# Gallus gallus ANP32B (Acidic leucine-rich nuclear phosphoprotein 32 family member B) [Q5ZMN0]

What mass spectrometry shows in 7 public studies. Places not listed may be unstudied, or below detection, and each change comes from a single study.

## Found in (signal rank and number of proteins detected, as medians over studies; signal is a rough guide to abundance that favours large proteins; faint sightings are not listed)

* midbrain | no. 140 of 5800 (1 study)
* DT40 cells | no. 190 of 5100 (2 studies, 120 to 260)
* DF-1 cells | no. 280 of 2800 (1 study)
* DF-1 cells (Gallus gallus with Infectious bursal disease virus) | no. 300 of 2900 (1 study)
* liver | no. 570 of 5300 (1 study)
* brain | no. 1500 of 6300 (1 study)
* bursa of Fabricius (Gallus gallus with Reticuloendotheliosis virus) | no. 3300 of 5600 (1 study)

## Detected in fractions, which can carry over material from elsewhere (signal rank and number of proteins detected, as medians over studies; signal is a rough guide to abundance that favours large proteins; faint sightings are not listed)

* DT40 cells, chromatin | no. 760 of 4200 (1 study)